Dynamin-binding protein (Dnmbp), Rattus norvegicus [M0R4F8]

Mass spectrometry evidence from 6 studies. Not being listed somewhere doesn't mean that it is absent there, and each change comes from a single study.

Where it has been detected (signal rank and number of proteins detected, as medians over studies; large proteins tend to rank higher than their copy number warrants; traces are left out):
* INS-1E cells [#3800 of 10000 (1 study)]
* heart [#3700 of 6700 (1 study)]
* testis [#3600 of 5600 (1 study)]
* hippocampus [#5600 of 8500 (2 studies, 5000 to 6100)]

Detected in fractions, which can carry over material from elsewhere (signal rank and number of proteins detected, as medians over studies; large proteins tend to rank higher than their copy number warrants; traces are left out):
* INS-1E cells, cytoplasm [#2000 of 6800 (1 study)]

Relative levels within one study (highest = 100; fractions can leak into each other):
* fractions of INS-1E cells: cytoplasm 100, nucleus 64, whole 41, membranes 23

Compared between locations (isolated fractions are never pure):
* cytoplasm vs total lysate — Rattus norvegicus INS-1E cells — 1.8-fold higher (n=3)
* membrane fraction vs total lysate — Rattus norvegicus INS-1E cells — 2.1-fold lower (n=3)

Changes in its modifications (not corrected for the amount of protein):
* S595 phosphorylation (M0R4F8): DNP vs untreated — differentiated rat L6 myotubes — 2.1-fold lower (n=4)